# TRAPPC4 – Trafficking protein particle complex subunit 4 in Bos taurus

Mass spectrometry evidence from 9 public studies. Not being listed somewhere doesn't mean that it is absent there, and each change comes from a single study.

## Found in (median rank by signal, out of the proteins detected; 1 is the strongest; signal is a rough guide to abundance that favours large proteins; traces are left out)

- kidney  rank 1800 of 5200 (1 study)
- sperm  rank 1200 of 2100 (2 studies, 1100 to 1400)
- granulosa cells  rank 1700 of 4100 (1 study)
- submandibular gland  rank 1700 of 3100 (1 study)
- arcuate nucleus  rank 2100 of 4300 (1 study)
- anterior pituitary  rank 2600 of 3800 (1 study)
- myoblasts  rank 3200 of 4800 (1 study)

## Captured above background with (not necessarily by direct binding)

- anti-alpha4s pull-down vs OX8 control antibody pull-down, in immunoprecipitates from bovine testis: 8.9× (n=4)